**prmt1 – type I protein arginine methyltransferase in Danio rerio**

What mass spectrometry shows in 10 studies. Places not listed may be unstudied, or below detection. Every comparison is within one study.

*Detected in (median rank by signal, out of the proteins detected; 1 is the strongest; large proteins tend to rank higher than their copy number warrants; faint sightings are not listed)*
endothelial cells | no. 270 of 2000 (1 study)
PAC2 cells | no. 560 of 6400 (1 study)
embryo | no. 550 of 2700 (2 studies, 440 to 670)
larva | no. 430 of 1300 (1 study)
testis | no. 510 of 1100 (1 study)
larval trunk | no. 1200 of 5700 (1 study)
atrium | no. 1200 of 5300 (1 study)
ventricle | no. 1500 of 5000 (1 study)
liver | no. 1800 of 5200 (1 study)
sperm | no. 2600 of 4700 (1 study)

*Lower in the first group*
zebrafish PAC2 embryonic cell line cultured cells; day 28 (late stationary phase) vs day 4 (early exponential phase): 2.4x (n=3)
zebrafish PAC2 embryonic cell line cultured cells; day 18 (early stationary phase) vs day 7 (mid-exponential phase): 2x (n=3)